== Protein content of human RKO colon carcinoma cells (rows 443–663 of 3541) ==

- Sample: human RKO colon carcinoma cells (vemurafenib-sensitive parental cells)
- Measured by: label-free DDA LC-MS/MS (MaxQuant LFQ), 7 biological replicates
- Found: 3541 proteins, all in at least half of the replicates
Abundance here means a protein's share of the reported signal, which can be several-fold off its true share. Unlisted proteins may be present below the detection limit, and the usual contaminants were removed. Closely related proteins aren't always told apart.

443. ACAT1 – Acetyl-CoA acetyltransferase, mitochondrial [P24752]  0.046%
444. DDX6 – Probable ATP-dependent RNA helicase DDX6 [P26196]  0.046%
445. GFPT1 – Glutamine--fructose-6-phosphate aminotransferase [isomerizing] 1 [Q06210]  0.046%
446. CAPZA1 – F-actin-capping protein subunit alpha-1 [P52907]  0.046%
447. H1-4 – Histone H1.4 [P10412]  0.046%
448. H1-2 – Histone H1.2 [P16403]  0.046%
449. DDX1 – ATP-dependent RNA helicase DDX1 [Q92499]  0.046%
450. RPL22 – Large ribosomal subunit protein eL22 [P35268]  0.046%
451. H2AC6/H2AC25/H2AC4 – Histone H2A type 1-C [Q93077]  0.045%
452. GTPBP4 – GTP-binding protein 4 [Q9BZE4]  0.045%
453. HARS1 – Histidine--tRNA ligase, cytoplasmic [P12081]  0.045%
454. UBA6 – Ubiquitin-like modifier-activating enzyme 6 [A0AVT1]  0.045%
455. SORD – Sorbitol dehydrogenase [Q00796]  0.045%
456. RANBP2 – E3 SUMO-protein ligase RanBP2 [P49792]  0.045%
457. GNPDA1 – Glucosamine-6-phosphate deaminase 1 [P46926]  0.045%
458. PSMB6 – Proteasome subunit beta type-6 [P28072]  0.044%
459. FUBP3 – Far upstream element-binding protein 3 [Q96I24]  0.044%
460. HPRT1 – Hypoxanthine-guanine phosphoribosyltransferase [P00492]  0.044%
461. NOP2 – 28S rRNA (cytosine(4447)-C(5))-methyltransferase [P46087]  0.044%
462. TCOF1 – Treacle protein [Q13428]  0.044%
463. GNB1 – Guanine nucleotide-binding protein G(I)/G(S)/G(T) subunit beta-1 [P62873]  0.044%
464. PFKM – ATP-dependent 6-phosphofructokinase, muscle type [P08237]  0.044%
465. LAP3 – Cytosol aminopeptidase [P28838]  0.044%
466. PHGDH – D-3-phosphoglycerate dehydrogenase [O43175]  0.044%
467. PRPS2 – Ribose-phosphate pyrophosphokinase 2 [P11908]  0.044%
468. AIFM1 – Apoptosis-inducing factor 1, mitochondrial [O95831]  0.043%
469. PSAT1 – Phosphoserine aminotransferase [Q9Y617]  0.043%
470. GSR – Glutathione reductase, mitochondrial [P00390]  0.043%
471. ARHGAP29 – Rho GTPase-activating protein 29 [Q52LW3]  0.043%
472. RPL36 – Large ribosomal subunit protein eL36 [Q9Y3U8]  0.043%
473. HNRNPUL1 – Heterogeneous nuclear ribonucleoprotein U-like protein 1 [Q9BUJ2]  0.043%
474. COPB2 – Coatomer subunit beta' [P35606]  0.043%
475. PDCD6IP – Programmed cell death 6-interacting protein [Q8WUM4]  0.043%
476. TOMM70 – Mitochondrial import receptor subunit TOM70 [O94826]  0.043%
477. ACAA2 – 3-ketoacyl-CoA thiolase, mitochondrial [P42765]  0.043%
478. RBM14 – RNA-binding protein 14 [Q96PK6]  0.043%
479. KPNA2 – Importin subunit alpha-1 [P52292]  0.043%
480. RTN4 – Reticulon-4 [Q9NQC3]  0.043%
481. PSMD6 – 26S proteasome non-ATPase regulatory subunit 6 [Q15008]  0.043%
482. ATP5F1C – ATP synthase F(1) complex subunit gamma, mitochondrial [P36542]  0.042%
483. DNAJB1 – DnaJ homolog subfamily B member 1 [P25685]  0.042%
484. PPA1 – Inorganic pyrophosphatase [Q15181]  0.042%
485. PSPC1 – Paraspeckle component 1 [Q8WXF1]  0.042%
486. EIF3G – Eukaryotic translation initiation factor 3 subunit G [O75821]  0.042%
487. EIF2S2 – Eukaryotic translation initiation factor 2 subunit 2 [P20042]  0.042%
488. PSMC3 – 26S proteasome regulatory subunit 6A [P17980]  0.042%
489. UQCRC1 – Cytochrome b-c1 complex subunit 1, mitochondrial [P31930]  0.042%
490. CHORDC1 – Cysteine and histidine-rich domain-containing protein 1 [Q9UHD1]  0.042%
491. RAB11B/RAB11A – Ras-related protein Rab-11B [Q15907]  0.042%
492. ACADVL – Very long-chain specific acyl-CoA dehydrogenase, mitochondrial [P49748]  0.041%
493. NUDCD1 – NudC domain-containing protein 1 [Q96RS6]  0.041%
494. HLA-A – HLA class I histocompatibility antigen, A alpha chain [P04439]  0.041%
495. ITPR3 – Inositol 1,4,5-trisphosphate-gated calcium channel ITPR3 [Q14573]  0.041%
496. U2AF2 – Splicing factor U2AF 65 kDa subunit [P26368]  0.041%
497. IPO5 – Importin-5 [O00410]  0.04%
498. NUDT5 – ADP-sugar pyrophosphatase [Q9UKK9]  0.04%
499. KTN1 – Kinectin [Q86UP2]  0.04%
500. SRSF2 – Serine/arginine-rich splicing factor 2 [Q01130]  0.04%
501. EIF1AX/EIF1AY – Eukaryotic translation initiation factor 1A, X-chromosomal [P47813]  0.04%
502. ACTR1A – Alpha-centractin [P61163]  0.04%
503. AARS1 – Alanine--tRNA ligase, cytoplasmic [P49588]  0.04%
504. DNMT1 – DNA (cytosine-5)-methyltransferase 1 [P26358]  0.04%
505. PPM1G – Protein phosphatase 1G [O15355]  0.04%
506. DNAJC8 – DnaJ homolog subfamily C member 8 [O75937]  0.039%
507. NUP93 – Nuclear pore complex protein Nup93 [Q8N1F7]  0.039%
508. LONP1 – Lon protease homolog, mitochondrial [P36776]  0.039%
509. CLUH – Clustered mitochondria protein homolog [O75153]  0.039%
510. HYOU1 – Hypoxia up-regulated protein 1 [Q9Y4L1]  0.039%
511. KARS1 – Lysine--tRNA ligase [Q15046]  0.039%
512. TCEA1 – Transcription elongation factor A protein 1 [P23193]  0.038%
513. SEPTIN7 – Septin-7 [Q16181]  0.038%
514. ACTR2 – Actin-related protein 2 [P61160]  0.038%
515. QARS1 – Glutamine--tRNA ligase [P47897]  0.038%
516. PABPC4 – Polyadenylate-binding protein 4 [Q13310]  0.038%
517. API5 – Apoptosis inhibitor 5 [Q9BZZ5]  0.038%
518. RAB14 – Ras-related protein Rab-14 [P61106]  0.038%
519. PSMB4 – Proteasome subunit beta type-4 [P28070]  0.038%
520. PDIA6 – Protein disulfide-isomerase A6 [Q15084]  0.038%
521. WARS1 – Tryptophan--tRNA ligase, cytoplasmic [P23381]  0.038%
522. EHD1 – EH domain-containing protein 1 [Q9H4M9]  0.038%
523. USP14 – Ubiquitin carboxyl-terminal hydrolase 14 [P54578]  0.038%
524. SRRT – Serrate RNA effector molecule homolog [Q9BXP5]  0.038%
525. BCCIP – BRCA2 and CDKN1A-interacting protein [Q9P287]  0.038%
526. MARS1 – Methionine--tRNA ligase, cytoplasmic [P56192]  0.037%
527. ABCF2 – ATP-binding cassette sub-family F member 2 [Q9UG63]  0.037%
528. CNDP2 – Cytosolic non-specific dipeptidase [Q96KP4]  0.037%
529. ATAD3B – ATPase family AAA domain-containing protein 3B [Q5T9A4]  0.037%
530. PSMA3 – Proteasome subunit alpha type-3 [P25788]  0.037%
531. BSG – Basigin [P35613]  0.037%
532. USP5 – Ubiquitin carboxyl-terminal hydrolase 5 [P45974]  0.037%
533. ACO2 – Aconitate hydratase, mitochondrial [Q99798]  0.037%
534. YWHAE – 14-3-3 protein epsilon [P62258]  0.037%
535. HNRNPA0 – Heterogeneous nuclear ribonucleoprotein A0 [Q13151]  0.037%
536. ARCN1 – Coatomer subunit delta [P48444]  0.037%
537. RAC1 – Ras-related C3 botulinum toxin substrate 1 [P63000]  0.037%
538. EIF4H – Eukaryotic translation initiation factor 4H [Q15056]  0.037%
539. DDX46 – Probable ATP-dependent RNA helicase DDX46 [Q7L014]  0.037%
540. MTA2 – Metastasis-associated protein MTA2 [O94776]  0.037%
541. SAFB – Scaffold attachment factor B1 [Q15424]  0.037%
542. TOP2A – DNA topoisomerase 2-alpha [P11388]  0.037%
543. BUB3 – Mitotic checkpoint protein BUB3 [O43684]  0.037%
544. PMPCB – Mitochondrial-processing peptidase subunit beta [O75439]  0.036%
545. PMPCA – Mitochondrial-processing peptidase subunit alpha [Q10713]  0.036%
546. CSNK2A1/CSNK2A3 – Casein kinase II subunit alpha [P68400]  0.036%
547. TRA2B – Transformer-2 protein homolog beta [P62995]  0.036%
548. DKC1 – H/ACA ribonucleoprotein complex subunit DKC1 [O60832]  0.036%
549. BCLAF1 – Bcl-2-associated transcription factor 1 [Q9NYF8]  0.036%
550. SNRPN/SNRPB – Small nuclear ribonucleoprotein-associated protein N [P63162]  0.036%
551. VAT1 – Synaptic vesicle membrane protein VAT-1 homolog [Q99536]  0.035%
552. YWHAB – 14-3-3 protein beta/alpha [P31946]  0.035%
553. LETM1 – Mitochondrial proton/calcium exchanger protein [O95202]  0.035%
554. SNRPD1 – Small nuclear ribonucleoprotein Sm D1 [P62314]  0.035%
555. AP2B1 – AP-2 complex subunit beta [P63010]  0.035%
556. PSMD5 – 26S proteasome non-ATPase regulatory subunit 5 [Q16401]  0.035%
557. ARPC2 – Actin-related protein 2/3 complex subunit 2 [O15144]  0.035%
558. PHB1 – Prohibitin 1 [P35232]  0.035%
559. TTLL12 – Tubulin--tyrosine ligase-like protein 12 [Q14166]  0.035%
560. MACF1 – Microtubule-actin cross-linking factor 1, isoforms 1/2/3/4/5 [Q9UPN3]  0.035%
561. RPS15 – Small ribosomal subunit protein uS19 [P62841]  0.035%
562. RPS24 – Small ribosomal subunit protein eS24 [P62847]  0.035%
563. PNPT1 – Polyribonucleotide nucleotidyltransferase 1, mitochondrial [Q8TCS8]  0.034%
564. TXNL1 – Thioredoxin-like protein 1 [O43396]  0.034%
565. RNH1 – Ribonuclease inhibitor [P13489]  0.034%
566. NQO1 – NAD(P)H dehydrogenase [quinone] 1 [P15559]  0.034%
567. ALYREF – THO complex subunit 4 [Q86V81]  0.034%
568. NDUFS1 – NADH-ubiquinone oxidoreductase 75 kDa subunit, mitochondrial [P28331]  0.034%
569. YWHAG – 14-3-3 protein gamma [P61981]  0.034%
570. GTF2I – General transcription factor II-I [P78347]  0.034%
571. HNRNPAB – Heterogeneous nuclear ribonucleoprotein A/B [Q99729]  0.034%
572. MRTO4 – mRNA turnover protein 4 homolog [Q9UKD2]  0.034%
573. UBR4 – E3 ubiquitin-protein ligase UBR4 [Q5T4S7]  0.033%
574. AFG3L2 – Mitochondrial inner membrane m-AAA protease component AFG3L2 [Q9Y4W6]  0.033%
575. THRAP3 – Thyroid hormone receptor-associated protein 3 [Q9Y2W1]  0.033%
576. CTPS1 – CTP synthase 1 [P17812]  0.033%
577. TARDBP – TAR DNA-binding protein 43 [Q13148]  0.033%
578. PAK2 – Serine/threonine-protein kinase PAK 2 [Q13177]  0.033%
579. HK2 – Hexokinase-2 [P52789]  0.033%
580. GNL3 – Guanine nucleotide-binding protein-like 3 [Q9BVP2]  0.033%
581. NCBP1 – Nuclear cap-binding protein subunit 1 [Q09161]  0.033%
582. TNPO1 – Transportin-1 [Q92973]  0.033%
583. MTDH – Protein LYRIC [Q86UE4]  0.033%
584. COTL1 – Coactosin-like protein [Q14019]  0.032%
585. LRRC47 – Leucine-rich repeat-containing protein 47 [Q8N1G4]  0.032%
586. CAPG – Macrophage-capping protein [P40121]  0.032%
587. NAP1L4 – Nucleosome assembly protein 1-like 4 [Q99733]  0.032%
588. OPA1 – Dynamin-like GTPase OPA1, mitochondrial [O60313]  0.032%
589. PSMB3 – Proteasome subunit beta type-3 [P49720]  0.032%
590. PSIP1 – PC4 and SFRS1-interacting protein [O75475]  0.032%
591. PDAP1 – 28 kDa heat- and acid-stable phosphoprotein [Q13442]  0.032%
592. GEMIN5 – Gem-associated protein 5 [Q8TEQ6]  0.032%
593. PSMB7 – Proteasome subunit beta type-7 [Q99436]  0.032%
594. GFUS – GDP-L-fucose synthase [Q13630]  0.032%
595. PDCD11 – Protein RRP5 homolog [Q14690]  0.032%
596. HCFC1 – Host cell factor 1 [P51610]  0.032%
597. GOT1 – Aspartate aminotransferase, cytoplasmic [P17174]  0.031%
598. SNRNP70 – U1 small nuclear ribonucleoprotein 70 kDa [P08621]  0.031%
599. PSMD7 – 26S proteasome non-ATPase regulatory subunit 7 [P51665]  0.031%
600. FAM83H – Protein FAM83H [Q6ZRV2]  0.031%
601. TRIP6 – Thyroid receptor-interacting protein 6 [Q15654]  0.031%
602. RAB2A – Ras-related protein Rab-2A [P61019]  0.031%
603. ADH5 – Alcohol dehydrogenase class-3 [P11766]  0.031%
604. DUT – Deoxyuridine 5'-triphosphate nucleotidohydrolase, mitochondrial [P33316]  0.031%
605. EIF5B – Eukaryotic translation initiation factor 5B [O60841]  0.031%
606. DIS3 – Exosome complex exonuclease RRP44 [Q9Y2L1]  0.031%
607. H2AZ2/H2AZ1 – Histone H2A.V [Q71UI9]  0.031%
608. CRYZ – Quinone oxidoreductase [Q08257]  0.031%
609. TWF2 – Twinfilin-2 [Q6IBS0]  0.031%
610. DDX42 – ATP-dependent RNA helicase DDX42 [Q86XP3]  0.031%
611. FARSB – Phenylalanine--tRNA ligase beta subunit [Q9NSD9]  0.031%
612. DDOST – Dolichyl-diphosphooligosaccharide--protein glycosyltransferase 48 kDa subunit [P39656]  0.031%
613. GAPVD1 – GTPase-activating protein and VPS9 domain-containing protein 1 [Q14C86]  0.031%
614. PPID – Peptidyl-prolyl cis-trans isomerase D [Q08752]  0.03%
615. GSN – Gelsolin [P06396]  0.03%
616. KHDRBS1 – KH domain-containing, RNA-binding, signal transduction-associated protein 1 [Q07666]  0.03%
617. ALDH1B1 – Aldehyde dehydrogenase X, mitochondrial [P30837]  0.03%
618. ALDH7A1 – Alpha-aminoadipic semialdehyde dehydrogenase [P49419]  0.03%
619. FDXR – NADPH:adrenodoxin oxidoreductase, mitochondrial [P22570]  0.03%
620. POP1 – Ribonucleases P/MRP protein subunit POP1 [Q99575]  0.03%
621. USP7 – Ubiquitin carboxyl-terminal hydrolase 7 [Q93009]  0.03%
622. IMMT – MICOS complex subunit MIC60 [Q16891]  0.03%
623. LARP1 – La-related protein 1 [Q6PKG0]  0.03%
624. HSPA4L – Heat shock 70 kDa protein 4L [O95757]  0.03%
625. SMC1A – Structural maintenance of chromosomes protein 1A [Q14683]  0.03%
626. BRIX1 – Ribosome biogenesis protein BRX1 homolog [Q8TDN6]  0.03%
627. ECH1 – Delta(3,5)-Delta(2,4)-dienoyl-CoA isomerase, mitochondrial [Q13011]  0.03%
628. SURF4 – Surfeit locus protein 4 [O15260]  0.03%
629. CAST – Calpastatin [P20810]  0.03%
630. NIBAN2 – Protein Niban 2 [Q96TA1]  0.03%
631. EIF3H – Eukaryotic translation initiation factor 3 subunit H [O15372]  0.03%
632. DCTN1 – Dynactin subunit 1 [Q14203]  0.029%
633. DDX19A – ATP-dependent RNA helicase DDX19A [Q9NUU7]  0.029%
634. HP1BP3 – Heterochromatin protein 1-binding protein 3 [Q5SSJ5]  0.029%
635. RPL38 – Large ribosomal subunit protein eL38 [P63173]  0.029%
636. ESYT1 – Extended synaptotagmin-1 [Q9BSJ8]  0.029%
637. BCAP31 – B-cell receptor-associated protein 31 [P51572]  0.029%
638. POLR2B – DNA-directed RNA polymerase II subunit RPB2 [P30876]  0.029%
639. GPD2 – Glycerol-3-phosphate dehydrogenase, mitochondrial [P43304]  0.029%
640. DNM1L – Dynamin-1-like protein [O00429]  0.029%
641. RAB6A – Ras-related protein Rab-6A [P20340]  0.029%
642. HSD17B4 – Peroxisomal multifunctional enzyme type 2 [P51659]  0.029%
643. SF1 – Splicing factor 1 [Q15637]  0.029%
644. OPLAH – 5-oxoprolinase [O14841]  0.029%
645. FHL2 – Four and a half LIM domains protein 2 [Q14192]  0.029%
646. ENO2 – Gamma-enolase [P09104]  0.028%
647. SFN – 14-3-3 protein sigma [P31947]  0.028%
648. PYCR1 – Pyrroline-5-carboxylate reductase 1, mitochondrial [P32322]  0.028%
649. NACA – Nascent polypeptide-associated complex subunit alpha [Q13765]  0.028%
650. XRN2 – 5'-3' exoribonuclease 2 [Q9H0D6]  0.028%
651. EIF4G2 – Eukaryotic translation initiation factor 4 gamma 2 [P78344]  0.028%
652. CKAP5 – Cytoskeleton-associated protein 5 [Q14008]  0.028%
653. SUB1 – Activated RNA polymerase II transcriptional coactivator p15 [P53999]  0.028%
654. CPOX – Oxygen-dependent coproporphyrinogen-III oxidase, mitochondrial [P36551]  0.028%
655. RPS29 – Small ribosomal subunit protein uS14 [P62273]  0.028%
656. TXLNA – Alpha-taxilin [P40222]  0.028%
657. CDC5L – Cell division cycle 5-like protein [Q99459]  0.028%
658. CSDE1 – Cold shock domain-containing protein E1 [O75534]  0.027%
659. ACO1 – Cytoplasmic aconitate hydratase [P21399]  0.027%
660. RPL37A – Large ribosomal subunit protein eL43 [P61513]  0.027%
661. SMC2 – Structural maintenance of chromosomes protein 2 [O95347]  0.027%
662. PRMT5 – Protein arginine N-methyltransferase 5 [O14744]  0.027%
663. GNB2 – Guanine nucleotide-binding protein G(I)/G(S)/G(T) subunit beta-2 [P62879]  0.027%